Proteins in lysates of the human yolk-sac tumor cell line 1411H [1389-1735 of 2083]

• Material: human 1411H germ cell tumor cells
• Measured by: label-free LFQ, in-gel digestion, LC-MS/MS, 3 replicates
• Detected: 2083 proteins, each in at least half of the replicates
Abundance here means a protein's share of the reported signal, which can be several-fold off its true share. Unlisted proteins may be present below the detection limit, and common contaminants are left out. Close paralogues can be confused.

Rank	Symbol	Name	Abundance (ppm)	Detected in
1389	NSUN2	RNA cytosine C(5)-methyltransferase NSUN2	38	3/3
1390	UBA1	Ubiquitin-like modifier-activating enzyme 1	37	3/3
1391	CGN	Cingulin	37	3/3
1392	P3H4	Endoplasmic reticulum protein SC65	37	3/3
1393	EIF2AK2	Interferon-induced, double-stranded RNA-activated protein kinase	37	3/3
1394	CDC37	Hsp90 co-chaperone Cdc37	37	3/3
1395	MCCC2	Methylcrotonoyl-CoA carboxylase beta chain, mitochondrial	37	3/3
1396	CAPRIN1	Caprin-1	37	2/3
1397	EIF5B	Eukaryotic translation initiation factor 5B	37	2/3
1398	PTBP3	Polypyrimidine tract-binding protein 3	37	3/3
1399	CTSL	Procathepsin L	37	3/3
1400	BCKDHB	2-oxoisovalerate dehydrogenase subunit beta, mitochondrial	37	3/3
1401	RPL19	Large ribosomal subunit protein eL19	37	3/3
1402	UTP20	Small subunit processome component 20 homolog	37	3/3
1403	DERA	Deoxyribose-phosphate aldolase	37	3/3
1404	MSH6	DNA mismatch repair protein Msh6	37	3/3
1405	CLINT1	Clathrin interactor 1	37	3/3
1406	ALDH3A2	Aldehyde dehydrogenase family 3 member A2	37	3/3
1407	LAD1	Ladinin-1	37	3/3
1408	ADH5	Alcohol dehydrogenase class-3	37	3/3
1409	IPO5	Importin-5	37	3/3
1410	RAB3IP	Rab-3A-interacting protein	37	3/3
1411	COL18A1	Collagen alpha-1(XVIII) chain	36	3/3
1412	PAF1	RNA polymerase II-associated factor 1 homolog	36	3/3
1413	CISD2	CDGSH iron-sulfur domain-containing protein 2	36	3/3
1414	VKORC1L1	Vitamin K epoxide reductase complex subunit 1-like protein 1	36	3/3
1415	TARS2	Threonine--tRNA ligase, mitochondrial	36	3/3
1416	ESF1	ESF1 homolog	36	3/3
1417	OCIAD1	OCIA domain-containing protein 1	36	3/3
1418	MYO6	Unconventional myosin-VI	36	3/3
1419	PSAP	Prosaposin	36	3/3
1420	MRPS35	Small ribosomal subunit protein mS35	36	3/3
1421	TALDO1	Transaldolase	36	3/3
1422	MGST1	Microsomal glutathione S-transferase 1	36	3/3
1423	EXOSC9	Exosome complex component RRP45	36	3/3
1424	CSDE1	Cold shock domain-containing protein E1	35	3/3
1425	GGT7	Glutathione hydrolase 7	35	3/3
1426	NCBP3	Nuclear cap-binding protein subunit 3	35	3/3
1427	SFXN4	Sideroflexin-4	35	3/3
1428	GFPT1	Glutamine--fructose-6-phosphate aminotransferase [isomerizing] 1	35	3/3
1429	KPNA6	Importin subunit alpha-7	35	3/3
1430	QSOX2	Sulfhydryl oxidase 2	35	3/3
1431	UFD1	Ubiquitin recognition factor in ER-associated degradation protein 1	35	3/3
1432	COX5B	Cytochrome c oxidase subunit 5B, mitochondrial	35	2/3
1433	OXCT1	Succinyl-CoA:3-ketoacid coenzyme A transferase 1, mitochondrial	35	3/3
1434	UBQLN4	Ubiquilin-4	35	3/3
1435	COX11	Cytochrome c oxidase assembly protein COX11, mitochondrial	35	3/3
1436	RDH14	Retinol dehydrogenase 14	35	3/3
1437	CSTF2	Cleavage stimulation factor subunit 2	35	3/3
1438	DHRS4/DHRS4L2	Dehydrogenase/reductase SDR family member 4	35	3/3
1439	RETREG3	Reticulophagy regulator 3	34	3/3
1440	KIT	Mast/stem cell growth factor receptor Kit	34	3/3
1441	RBM19	Probable RNA-binding protein 19	34	3/3
1442	DNAJC19	Mitochondrial import inner membrane translocase subunit TIM14	34	3/3
1443	HACD2	Very-long-chain (3R)-3-hydroxyacyl-CoA dehydratase 2	34	2/3
1444	FAM98B	Protein FAM98B	34	3/3
1445	BANF1	Barrier-to-autointegration factor	34	3/3
1446	LSS	Lanosterol synthase	34	3/3
1447	DPM1	Dolichol-phosphate mannosyltransferase subunit 1	34	3/3
1448	GATAD2B	Transcriptional repressor p66-beta	34	3/3
1449	RBM42	RNA-binding protein 42	34	3/3
1450	STRN3	Striatin-3	34	3/3
1451	SMC6	Structural maintenance of chromosomes protein 6	34	3/3
1452	ARPC3	Actin-related protein 2/3 complex subunit 3	34	3/3
1453	ATL3	Atlastin-3	34	3/3
1454	ANO6	Anoctamin-6	34	3/3
1455	MRPL4	Large ribosomal subunit protein uL4m	34	3/3
1456	MRPL23	Large ribosomal subunit protein uL23m	34	3/3
1457	EMD	Emerin	34	3/3
1458	TFG	Protein TFG	34	3/3
1459	BAX	Apoptosis regulator BAX	34	3/3
1460	NDUFA9	NADH dehydrogenase [ubiquinone] 1 alpha subcomplex subunit 9, mitochondrial	33	3/3
1461	MGST3	Glutathione S-transferase 3, mitochondrial	33	3/3
1462	UTP14A	U3 small nucleolar RNA-associated protein 14 homolog A	33	3/3
1463	PSEN1	Presenilin-1	33	3/3
1464	SF3B5	Splicing factor 3B subunit 5	33	2/3
1465	UBE2L3	Ubiquitin-conjugating enzyme E2 L3	33	3/3
1466	RARS2	Probable arginine--tRNA ligase, mitochondrial	33	2/3
1467	PSMB7	Proteasome subunit beta type-7	33	2/3
1468	NDUFS2	NADH dehydrogenase [ubiquinone] iron-sulfur protein 2, mitochondrial	33	3/3
1469	FARSB	Phenylalanine--tRNA ligase beta subunit	33	3/3
1470	CPNE1	Copine-1	33	3/3
1471	RPS24	Small ribosomal subunit protein eS24	33	3/3
1472	MTA2	Metastasis-associated protein MTA2	33	2/3
1473	NPLOC4	Nuclear protein localization protein 4 homolog	33	3/3
1474	NUDT16L1	Tudor-interacting repair regulator protein	33	3/3
1475	MTDH	Protein LYRIC	33	3/3
1476	AUP1	Lipid droplet-regulating VLDL assembly factor AUP1	33	3/3
1477	STRN	Striatin	33	3/3
1478	VPS45	Vacuolar protein sorting-associated protein 45	33	3/3
1479	NIFK	MKI67 FHA domain-interacting nucleolar phosphoprotein	33	3/3
1480	RHOT2	Mitochondrial Rho GTPase 2	33	3/3
1481	SYNJ2BP	Synaptojanin-2-binding protein	32	3/3
1482	PSMD6	26S proteasome non-ATPase regulatory subunit 6	32	3/3
1483	VPS26A	Vacuolar protein sorting-associated protein 26A	32	3/3
1484	ERGIC3	Endoplasmic reticulum-Golgi intermediate compartment protein 3	32	3/3
1485	HSP90AB2P	Putative heat shock protein HSP 90-beta 2	32	2/3
1486	ACOX2	Peroxisomal acyl-coenzyme A oxidase 2	32	3/3
1487	RBM47	RNA-binding protein 47	32	3/3
1488	TFAM	Transcription factor A, mitochondrial	32	3/3
1489	MRPS9	Small ribosomal subunit protein uS9m	32	3/3
1490	YME1L1	ATP-dependent zinc metalloprotease YME1L1	32	3/3
1491	MYO1C	Unconventional myosin-Ic	32	3/3
1492	HEXIM1	Protein HEXIM1	32	3/3
1493	EIF2A	Eukaryotic translation initiation factor 2A	32	2/3
1494	CSTB	Cystatin-B	32	3/3
1495	DCXR	L-xylulose reductase	32	3/3
1496	COLEC12	Collectin-12	32	3/3
1497	PC	Pyruvate carboxylase, mitochondrial	32	3/3
1498	NOL10	Nucleolar protein 10	32	3/3
1499	AP2A2	AP-2 complex subunit alpha-2	32	3/3
1500	CRYZ	Quinone oxidoreductase	31	3/3
1501	CAPN1	Calpain-1 catalytic subunit	31	3/3
1502	MRPL45	Large ribosomal subunit protein mL45	31	3/3
1503	PRDX2	Peroxiredoxin-2	31	3/3
1504	LSM12	Protein LSM12	31	3/3
1505	PIGS	GPI-anchor transamidase component PIGS	31	3/3
1506	UBAP2L	Ubiquitin-associated protein 2-like	31	3/3
1507	HSDL1	Inactive hydroxysteroid dehydrogenase-like protein 1	31	3/3
1508	MGME1	Mitochondrial genome maintenance exonuclease 1	31	3/3
1509	MAN1B1	Endoplasmic reticulum mannosyl-oligosaccharide 1,2-alpha-mannosidase	31	3/3
1510	STXBP2	Syntaxin-binding protein 2	31	3/3
1511	CD46	Membrane cofactor protein	31	2/3
1512	DNAJA3	DnaJ homolog subfamily A member 3, mitochondrial	31	3/3
1513	TPD52L2	Tumor protein D54	31	3/3
1514	SCRIB	Protein scribble homolog	31	3/3
1515	LAMP2	Lysosome-associated membrane glycoprotein 2	31	3/3
1516	NOP9	Nucleolar protein 9	31	3/3
1517	GLRX3	Glutaredoxin-3	31	3/3
1518	NDUFA8	NADH dehydrogenase [ubiquinone] 1 alpha subcomplex subunit 8	31	3/3
1519	SUPV3L1	ATP-dependent RNA helicase SUPV3L1, mitochondrial	31	3/3
1520	GPKOW	G-patch domain and KOW motifs-containing protein	31	3/3
1521	UBE2I	SUMO-conjugating enzyme UBC9	31	3/3
1522	TMX3	Protein disulfide-isomerase TMX3	31	3/3
1523	GNA11	Guanine nucleotide-binding protein subunit alpha-11	31	3/3
1524	RMDN3	Regulator of microtubule dynamics protein 3	30	3/3
1525	PURA	Transcriptional activator protein Pur-alpha	30	3/3
1526	CTSV	Cathepsin L2	30	3/3
1527	MAN2A1	Alpha-mannosidase 2	30	3/3
1528	NAP1L1	Nucleosome assembly protein 1-like 1	30	3/3
1529	ENAH	Protein enabled homolog	30	3/3
1530	PSMD13	26S proteasome non-ATPase regulatory subunit 13	30	3/3
1531	POFUT2	GDP-fucose protein O-fucosyltransferase 2	30	3/3
1532	RCN1	Reticulocalbin-1	30	3/3
1533	PPIG	Peptidyl-prolyl cis-trans isomerase G	30	3/3
1534	ARPC1A	Actin related protein 2/3 complex subunit 1A	30	3/3
1535	NFS1	Cysteine desulfurase	30	3/3
1536	PCCB	Propionyl-CoA carboxylase beta chain, mitochondrial	30	3/3
1537	MRPL44	Large ribosomal subunit protein mL44	30	3/3
1538	NUP188	Nucleoporin NUP188	30	3/3
1539	DDAH2	Putative hydrolase DDAH2	29	3/3
1540	CAND1	Cullin-associated NEDD8-dissociated protein 1	29	3/3
1541	NOC4L	Nucleolar complex protein 4 homolog	29	3/3
1542	MPG	DNA-3-methyladenine glycosylase	29	3/3
1543	NCBP2	Nuclear cap-binding protein subunit 2	29	3/3
1544	B4GALT4	Beta-1,4-galactosyltransferase 4	29	3/3
1545	GOLGA2	Golgin subfamily A member 2	29	3/3
1546	ANP32B	Acidic leucine-rich nuclear phosphoprotein 32 family member B	29	3/3
1547	CASK	Peripheral plasma membrane protein CASK	29	3/3
1548	GNPAT	Dihydroxyacetone phosphate acyltransferase	29	3/3
1549	NDUFA5	NADH dehydrogenase [ubiquinone] 1 alpha subcomplex subunit 5	29	3/3
1550	ALDOC	Fructose-bisphosphate aldolase C	29	3/3
1551	LUZP1	Leucine zipper protein 1	29	3/3
1552	VMA21	Vacuolar ATPase assembly integral membrane protein VMA21	29	3/3
1553	UBAP2	Ubiquitin-associated protein 2	28	3/3
1554	RPL31	Large ribosomal subunit protein eL31	28	2/3
1555	NDUFA6	NADH dehydrogenase [ubiquinone] 1 alpha subcomplex subunit 6	28	3/3
1556	YBX3	Y-box-binding protein 3	28	3/3
1557	NPC1	NPC intracellular cholesterol transporter 1	28	3/3
1558	CUL4A	Cullin-4A	28	3/3
1559	LEMD2	LEM domain-containing protein 2	28	3/3
1560	NUP37	Nucleoporin Nup37	28	2/3
1561	TIAL1	Nucleolysin TIAR	28	3/3
1562	ABHD11	sn-1-specific diacylglycerol lipase ABHD11	28	3/3
1563	BRD3	Bromodomain-containing protein 3	28	3/3
1564	STAU1	Double-stranded RNA-binding protein Staufen homolog 1	28	3/3
1565	CDC73	Parafibromin	28	3/3
1566	HDGFL2	Hepatoma-derived growth factor-related protein 2	28	3/3
1567	PPP1R10	Serine/threonine-protein phosphatase 1 regulatory subunit 10	28	3/3
1568	MRPS25	Small ribosomal subunit protein mS25	28	3/3
1569	NGDN	Neuroguidin	28	3/3
1570	NDUFA11	NADH dehydrogenase [ubiquinone] 1 alpha subcomplex subunit 11	27	2/3
1571	PRKRA	Interferon-inducible double-stranded RNA-dependent protein kinase activator A	27	3/3
1572	CPSF4	Cleavage and polyadenylation specificity factor subunit 4	27	3/3
1573	ETHE1	Persulfide dioxygenase ETHE1, mitochondrial	27	3/3
1574	PSMD12	26S proteasome non-ATPase regulatory subunit 12	27	3/3
1575	EDC4	Enhancer of mRNA-decapping protein 4	27	3/3
1576	SLC39A14	Metal cation symporter ZIP14	27	3/3
1577	OCLN	Occludin	27	3/3
1578	MRPS26	Small ribosomal subunit protein mS26	27	3/3
1579	SLC44A1	Choline transporter-like protein 1	27	3/3
1580	RBM17	Splicing factor 45	27	3/3
1581	RALB	Ras-related protein Ral-B	27	3/3
1582	CYP51A1	Lanosterol 14-alpha demethylase	27	3/3
1583	ATP2B1	Plasma membrane calcium-transporting ATPase 1	27	3/3
1584	KNOP1	Lysine-rich nucleolar protein 1	26	2/3
1585	SDF2	Stromal cell-derived factor 2	26	3/3
1586	PITRM1	Presequence protease, mitochondrial	26	3/3
1587	USP5	Ubiquitin carboxyl-terminal hydrolase 5	26	3/3
1588	PUM1	Pumilio homolog 1	26	3/3
1589	DNAJC5	DnaJ homolog subfamily C member 5	26	3/3
1590	RIOX1	Ribosomal oxygenase 1	26	3/3
1591	MRPL41	Large ribosomal subunit protein mL41	26	3/3
1592	MAIP1	m-AAA protease-interacting protein 1, mitochondrial	26	3/3
1593	SLC27A3	Long-chain fatty acid transport protein 3	26	3/3
1594	PSMB3	Proteasome subunit beta type-3	26	3/3
1595	RAD50	DNA repair protein RAD50	26	3/3
1596	RBFOX2	RNA binding protein fox-1 homolog 2	26	3/3
1597	CADM1	Cell adhesion molecule 1	26	2/3
1598	B4GAT1	Beta-1,4-glucuronyltransferase 1	25	2/3
1599	PIGT	GPI-anchor transamidase component PIGT	25	3/3
1600	GTPBP4	GTP-binding protein 4	25	3/3
1601	PHIP	PH-interacting protein	25	3/3
1602	POGLUT1	Protein O-glucosyltransferase 1	25	3/3
1603	BPHL	Serine hydrolase BPHL	25	3/3
1604	NSA2	Ribosome biogenesis protein NSA2 homolog	25	3/3
1605	CECR2	Chromatin remodeling regulator CECR2	25	3/3
1606	NDUFB9	NADH dehydrogenase [ubiquinone] 1 beta subcomplex subunit 9	25	3/3
1607	SEC16A	Protein transport protein Sec16A	25	3/3
1608	NUDC	Nuclear migration protein nudC	25	2/3
1609	SEL1L	Protein sel-1 homolog 1	25	3/3
1610	ACP1	Low molecular weight phosphotyrosine protein phosphatase	25	3/3
1611	CNOT3	CCR4-NOT transcription complex subunit 3	25	3/3
1612	MRPS5	Small ribosomal subunit protein uS5m	25	3/3
1613	SLC35A4	SLC35A4 upstream open reading frame protein	25	3/3
1614	BMS1	Ribosome biogenesis protein BMS1 homolog	25	3/3
1615	GALNT7	N-acetylgalactosaminyltransferase 7	25	2/3
1616	TMEM106B	Transmembrane protein 106B	25	2/3
1617	SLC39A7	Zinc transporter SLC39A7	25	2/3
1618	CORO1B	Coronin-1B	25	3/3
1619	DHX8	ATP-dependent RNA helicase DHX8	25	3/3
1620	ZAP70	Tyrosine-protein kinase ZAP-70	25	2/3
1621	DRG1	Developmentally-regulated GTP-binding protein 1	24	3/3
1622	PFN2	Profilin-2	24	2/3
1623	AP2S1	AP-2 complex subunit sigma	24	3/3
1624	RBX1	E3 ubiquitin-protein ligase RBX1	24	2/3
1625	ISOC1	Isochorismatase domain-containing protein 1	24	3/3
1626	TUBG1/TUBG2	Tubulin gamma-1 chain	24	3/3
1627	LYPLA1	Acyl-protein thioesterase 1	24	3/3
1628	RIOX2	Ribosomal oxygenase 2	24	3/3
1629	ENO2	Gamma-enolase	24	2/3
1630	PRCC	Proline-rich protein PRCC	24	3/3
1631	EIF3K	Eukaryotic translation initiation factor 3 subunit K	24	2/3
1632	MRPS2	Small ribosomal subunit protein uS2m	24	3/3
1633	ZMYM4	Zinc finger MYM-type protein 4	24	3/3
1634	ARSB	Arylsulfatase B	24	3/3
1635	SDCBP	Syntenin-1	24	3/3
1636	SLC12A2	Solute carrier family 12 member 2	24	3/3
1637	ACADS	Short-chain specific acyl-CoA dehydrogenase, mitochondrial	24	3/3
1638	BUD31	Protein BUD31 homolog	23	3/3
1639	CPS1	Carbamoyl-phosphate synthase [ammonia], mitochondrial	23	3/3
1640	UTP18	U3 small nucleolar RNA-associated protein 18 homolog	23	3/3
1641	PSMB2	Proteasome subunit beta type-2	23	3/3
1642	GSR	Glutathione reductase, mitochondrial	23	3/3
1643	AKAP8L	A-kinase anchor protein 8-like	23	3/3
1644	SRSF4	Serine/arginine-rich splicing factor 4	23	2/3
1645	HMGCS1	Hydroxymethylglutaryl-CoA synthase, cytoplasmic	23	2/3
1646	BCL2L13	Bcl-2-like protein 13	23	3/3
1647	ARPC5L	Actin-related protein 2/3 complex subunit 5-like protein	23	3/3
1648	FUCA2	Plasma alpha-L-fucosidase	23	3/3
1649	POGLUT3	Protein O-glucosyltransferase 3	23	3/3
1650	CRAT	Carnitine O-acetyltransferase	23	3/3
1651	PARL	Presenilin-associated rhomboid-like protein, mitochondrial	23	3/3
1652	CST3	Cystatin-C	23	3/3
1653	ANXA11	Annexin A11	23	3/3
1654	METAP1	Methionine aminopeptidase 1	23	3/3
1655	RBBP7	Histone-binding protein RBBP7	23	2/3
1656	MRPL21	Large ribosomal subunit protein bL21m	23	3/3
1657	SUN2	SUN domain-containing protein 2	23	3/3
1658	TOX4	TOX high mobility group box family member 4	22	3/3
1659	MRPS17	Small ribosomal subunit protein uS17m	22	2/3
1660	PAK2	Serine/threonine-protein kinase PAK 2	22	3/3
1661	SLC4A1AP	Kanadaptin	22	3/3
1662	PSME3	Proteasome activator complex subunit 3	22	3/3
1663	ADPGK	ADP-dependent glucokinase	22	3/3
1664	ADGRL2	Adhesion G protein-coupled receptor L2	22	3/3
1665	EPHA2	Ephrin type-A receptor 2	22	3/3
1666	PLCD1	1-phosphatidylinositol 4,5-bisphosphate phosphodiesterase delta-1	22	3/3
1667	SREK1	Splicing regulatory glutamine/lysine-rich protein 1	22	3/3
1668	CLDN1	Claudin-1	22	3/3
1669	PPIE	Peptidyl-prolyl cis-trans isomerase E	22	3/3
1670	PDLIM5	PDZ and LIM domain protein 5	22	3/3
1671	ALG10/ALG10B	Dol-P-Glc:Glc(2)Man(9)GlcNAc(2)-PP-Dol alpha-1,2-glucosyltransferase	22	3/3
1672	ALG1	Chitobiosyldiphosphodolichol beta-mannosyltransferase	22	3/3
1673	RCC1L	RCC1-like G exchanging factor-like protein	22	3/3
1674	MRPL17	Large ribosomal subunit protein bL17m	22	3/3
1675	NUFIP2	FMR1-interacting protein NUFIP2	22	3/3
1676	NDUFS8	NADH dehydrogenase [ubiquinone] iron-sulfur protein 8, mitochondrial	22	3/3
1677	RPL7L1	Ribosomal protein uL30-like	22	3/3
1678	NDUFV1	NADH dehydrogenase [ubiquinone] flavoprotein 1, mitochondrial	22	3/3
1679	PPT2	Lysosomal thioesterase PPT2	22	3/3
1680	PURB	Transcriptional regulator protein Pur-beta	21	3/3
1681	ITGA6	Integrin alpha-6	21	3/3
1682	MICOS13	MICOS complex subunit MIC13	21	3/3
1683	NOP14	Nucleolar protein 14	21	3/3
1684	TRMT61B	tRNA (adenine(58)-N(1))-methyltransferase, mitochondrial	21	3/3
1685	BYSL	Bystin	21	3/3
1686	ANK3	Ankyrin-3	21	3/3
1687	BZW1	eIF5-mimic protein 2	21	3/3
1688	ATP13A1	Endoplasmic reticulum transmembrane helix translocase	21	3/3
1689	RNMT	mRNA cap guanine-N(7) methyltransferase	21	3/3
1690	MECR	Enoyl-[acyl-carrier-protein] reductase, mitochondrial	21	2/3
1691	TIMM22	Mitochondrial import inner membrane translocase subunit Tim22	21	3/3
1692	PHC1	Polyhomeotic-like protein 1	21	3/3
1693	EIF4H	Eukaryotic translation initiation factor 4H	21	3/3
1694	ERGIC2	Endoplasmic reticulum-Golgi intermediate compartment protein 2	21	3/3
1695	HCCS	Holocytochrome c-type synthase	21	3/3
1696	MCCC1	Methylcrotonoyl-CoA carboxylase subunit alpha, mitochondrial	21	3/3
1697	TMX4	Thioredoxin-related transmembrane protein 4	21	3/3
1698	NSMCE4A	Non-structural maintenance of chromosomes element 4 homolog A	21	3/3
1699	FXR2	RNA-binding protein FXR2	21	3/3
1700	PRTG	Protogenin	21	3/3
1701	GALNT4	Polypeptide N-acetylgalactosaminyltransferase 4	21	3/3
1702	SLC25A4	ADP/ATP translocase 1	21	3/3
1703	EHMT2	Histone-lysine N-methyltransferase EHMT2	21	3/3
1704	MBD3	Methyl-CpG-binding domain protein 3	21	3/3
1705	RFC2	Replication factor C subunit 2	21	3/3
1706	TRIP10	Cdc42-interacting protein 4	21	3/3
1707	ZNF830	Zinc finger protein 830	21	3/3
1708	HSD11B2	11-beta-hydroxysteroid dehydrogenase type 2	20	3/3
1709	TEX10	Testis-expressed protein 10	20	3/3
1710	SLC27A6	Long-chain fatty acid transport protein 6	20	3/3
1711	PHF3	PHD finger protein 3	20	3/3
1712	NCKAP1	Nck-associated protein 1	20	3/3
1713	POLR1B	DNA-directed RNA polymerase I subunit RPA2	20	3/3
1714	BTF3	Transcription factor BTF3	20	2/3
1715	ADRM1	Proteasomal ubiquitin receptor ADRM1	20	2/3
1716	PLD1	Phospholipase D1	20	3/3
1717	PDLIM7	PDZ and LIM domain protein 7	20	3/3
1718	ITGA3	Integrin alpha-3	20	3/3
1719	ACP2	Lysosomal acid phosphatase	20	3/3
1720	UBE2J1	Ubiquitin-conjugating enzyme E2 J1	20	2/3
1721	TMEM256	Transmembrane protein 256	20	3/3
1722	MTARC1	Mitochondrial amidoxime-reducing component 1	20	3/3
1723	ATP13A3	Polyamine-transporting ATPase 13A3	20	3/3
1724	MORF4L1	Mortality factor 4-like protein 1	20	3/3
1725	ITGA2	Integrin alpha-2	20	3/3
1726	MTAP	S-methyl-5'-thioadenosine phosphorylase	20	3/3
1727	SMARCA1	SWI/SNF-related matrix-associated actin-dependent regulator of chromatin subfamily A member 1	20	3/3
1728	PSMD7	26S proteasome non-ATPase regulatory subunit 7	19	2/3
1729	DDX54	ATP-dependent RNA helicase DDX54	19	3/3
1730	TRRAP	Transformation/transcription domain-associated protein	19	3/3
1731	YES1	Tyrosine-protein kinase Yes	19	3/3
1732	CTSH	Pro-cathepsin H	19	2/3
1733	DDT/DDTL	D-dopachrome decarboxylase	19	3/3
1734	ZMYND8	Zinc finger MYND-type containing 8	19	2/3
1735	CTBP1	C-terminal-binding protein 1	19	3/3